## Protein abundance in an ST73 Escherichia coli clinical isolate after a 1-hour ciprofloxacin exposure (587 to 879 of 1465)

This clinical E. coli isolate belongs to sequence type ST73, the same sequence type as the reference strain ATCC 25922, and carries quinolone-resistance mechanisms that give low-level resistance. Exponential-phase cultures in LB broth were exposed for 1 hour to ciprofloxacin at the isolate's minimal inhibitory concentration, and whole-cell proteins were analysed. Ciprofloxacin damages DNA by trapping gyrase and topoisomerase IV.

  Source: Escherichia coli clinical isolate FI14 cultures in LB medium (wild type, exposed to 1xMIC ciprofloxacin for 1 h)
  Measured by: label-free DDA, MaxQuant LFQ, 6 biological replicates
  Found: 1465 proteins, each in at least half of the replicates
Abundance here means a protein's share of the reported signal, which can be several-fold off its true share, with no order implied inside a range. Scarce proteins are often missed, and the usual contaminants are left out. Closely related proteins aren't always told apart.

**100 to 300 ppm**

  aroG
  bcsB
  clpA
  cmoA
  cpoB
  cpsB
  csrA
  cysB
  dacC
  damX
  dapB
  dapE
  degQ
  ECFI4_02729 (Ubiquinone biosynthesis accessory factor UbiK)
  emrR
  FAZ83_00685
  FAZ83_00860
  FAZ83_01045
  FAZ83_01465
  FAZ83_02655
  FAZ83_03255
  FAZ83_03890
  FAZ83_03910
  FAZ83_03995
  FAZ83_04035
  FAZ83_04330
  FAZ83_04550
  FAZ83_04755
  FAZ83_05055
  FAZ83_06960
  FAZ83_08235
  FAZ83_08305
  FAZ83_08375
  FAZ83_11265
  FAZ83_11380
  FAZ83_11410
  FAZ83_12175
  FAZ83_12945
  FAZ83_14730
  FAZ83_14825
  FAZ83_16595
  FAZ83_16680
  FAZ83_17125
  FAZ83_17810
  FAZ83_17885
  FAZ83_17915
  FAZ83_17985
  FAZ83_18300
  FAZ83_18820
  FAZ83_19380
  FAZ83_20405
  FAZ83_22310
  FAZ83_24120
  fldA
  folC
  folP
  folX
  ftsK
  galE
  gcvT
  gpsA
  gstA
  hemC
  hfq
  hinT
  hrpA
  hscB
  hxpB
  hybC
  ibpA
  ilvC
  iscA
  kdgR
  kdsC
  ligA
  lptB
  lrp
  ltaE
  malK
  mdaB
  mdoH
  metH
  minE
  mltA
  mnmA
  mqo
  mtnN
  mukE
  mukF
  nagB
  narH
  nfsA
  nuoE
  osmY
  panC
  parE
  pdxJ
  phoP
  pntB
  potA
  ppnN
  proB
  purL
  purR
  purU
  queC
  raiA
  relA
  rfaF
  ribB
  rlmM
  rluC
  rraA
  rsgA
  rsmA
  rsmB
  rsmH
  rsuA
  ruvA
  ruvB
  sdhB
  secF
  seqA
  sohB
  sspB
  tcyJ
  tldD
  truD
  ttcA
  ubiD
  uvrB
  uvrY
  wrbA
  ybiB
  yceD
  yhbY
  yieF
  zntA

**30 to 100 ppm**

  argG
  arnB
  aroC
  basR
  btsT
  corA
  cpdB
  cyaY
  cysI
  cysJ
  dbpA
  dcp
  dcyD
  dmsA
  dnaE
  dsbC
  ECFI4_02060 (putative lipoprotein)
  emrA
  epmA
  exbD
  FAZ83_00600
  FAZ83_00810
  FAZ83_01620
  FAZ83_01625
  FAZ83_02270
  FAZ83_02490
  FAZ83_04120
  FAZ83_04835
  FAZ83_05485
  FAZ83_06165
  FAZ83_06185
  FAZ83_06190
  FAZ83_06440
  FAZ83_07280
  FAZ83_07480
  FAZ83_09315
  FAZ83_09320
  FAZ83_09330
  FAZ83_09575
  FAZ83_09865
  FAZ83_09900
  FAZ83_10930
  FAZ83_11375
  FAZ83_12020
  FAZ83_12365
  FAZ83_13125
  FAZ83_14420
  FAZ83_14885
  FAZ83_15075
  FAZ83_15285
  FAZ83_16955
  FAZ83_18365
  FAZ83_18630
  FAZ83_21035
  FAZ83_21155
  FAZ83_21160
  FAZ83_22495
  FAZ83_22795
  FAZ83_23000
  FAZ83_24130
  FAZ83_24170
  fdx
  fecB
  fepA
  folA
  folD
  ftsE
  gcvH
  glnB
  glnQ
  gloA
  hemN
  hisB
  hisG
  ilvE
  ispA
  ispH
  kbp
  kdsD
  lexA
  lolB
  lptA
  lptE
  lpxD
  lysC
  metA
  metB
  metJ
  mlaA
  mlaB
  mlaF
  moaB
  modE
  mrcA
  mscM
  murC
  murF
  murG
  nagE
  nfeF
  nlpD
  nudE
  nuoI
  nupC
  oppA
  oxyR
  pcnB
  pdhR
  pdxY
  pepT
  pflA
  pldA
  ppk1
  pqiB
  prfA
  prmA
  proA
  proP
  pssA
  ptsN
  purC
  pyrC
  pyrD
  queF
  rbsK
  rfbB
  rlmB
  rlmE
  rlmG
  rpoE
  rraB
  secG
  slyA
  smpB
  speG
  sseA
  sufD
  tamB
  thrC
  tolQ
  trkA
  trpB
  truB
  trxC
  tsaD
  ucpA
  uspE
  wecC
  ychN
  ydfZ
  ygfB
  yggS
  yigL
  zapD
  zipA